SCO5145 – DUF3117 domain-containing protein in Streptomyces coelicolor

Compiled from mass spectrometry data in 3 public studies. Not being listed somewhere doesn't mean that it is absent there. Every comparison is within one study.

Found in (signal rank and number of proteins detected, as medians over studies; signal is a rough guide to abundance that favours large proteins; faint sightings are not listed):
- cultured cells: no. 370 of 2000 (3 studies, 100 to 800)

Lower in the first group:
- strain 2H1I vs wild type [Streptomyces coelicolor colonies grown on SFM agar]: 1.5× (n=3)
- strain 9H1A vs wild type [Streptomyces coelicolor colonies grown on SFM agar]: 1.9× (n=3)